== Equus caballus C4BPA, Complement component 4 binding protein alpha [A0A3Q2HVB6] ==

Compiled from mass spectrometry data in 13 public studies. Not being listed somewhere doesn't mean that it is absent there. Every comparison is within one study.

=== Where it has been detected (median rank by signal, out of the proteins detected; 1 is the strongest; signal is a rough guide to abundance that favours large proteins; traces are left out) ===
- synovial fluid	#30 of 420 (2 studies, 20 to 39)
- blood plasma	#48 of 110 (2 studies, 41 to 56)
- common digital extensor tendon	#330 of 3800 (1 study)
- deep digital flexor tendon	#400 of 3900 (1 study)
- peritoneal fluid	#65 of 100 (1 study)
- superficial digital flexor tendon	#490 of 4600 (1 study)
- dental pulp	#240 of 880 (1 study)
- articular cartilage	#760 of 3000 (1 study)
- right atrium	#1800 of 3900 (2 studies, 1600 to 1900)
- endometrium	#1300 of 2000 (1 study)
- left atrium	#1700 of 3100 (3 studies, 1600 to 2200)
- right ventricle	#2100 of 4600 (1 study)
- left ventricle	#2500 of 4500 (1 study)

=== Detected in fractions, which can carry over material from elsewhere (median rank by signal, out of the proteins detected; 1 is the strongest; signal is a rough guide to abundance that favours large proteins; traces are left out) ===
- synovial fluid, depleted of abundant proteins	#21 of 280 (1 study)
- blood plasma, depleted of abundant proteins	#72 of 930 (1 study)